== Sus scrofa DMTN (Dematin actin binding protein) ==

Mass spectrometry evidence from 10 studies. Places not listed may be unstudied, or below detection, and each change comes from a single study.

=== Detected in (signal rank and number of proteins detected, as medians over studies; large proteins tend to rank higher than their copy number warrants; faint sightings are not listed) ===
  caudate nucleus; #610 of 5100 (1 study)
  cerebral cortex; #650 of 4600 (1 study)
  lung; #920 of 4600 (1 study)
  left atrium; #1900 of 5200 (1 study)
  right atrium; #2000 of 5200 (1 study)
  pancreas; #3000 of 6500 (2 studies, 2900 to 3000)
  right ventricle; #2700 of 5000 (1 study)
  liver; #3000 of 5600 (1 study)
  left ventricle; #3100 of 5000 (1 study)
  lung; #3500 of 6100 (1 study)
  pituitary gland; #3700 of 6400 (1 study)
  endometrium; #3600 of 5100 (1 study)

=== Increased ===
  360 days vs 60 days of age — backfat of Ningxiang barrow pigs — 1.6-fold (n=3)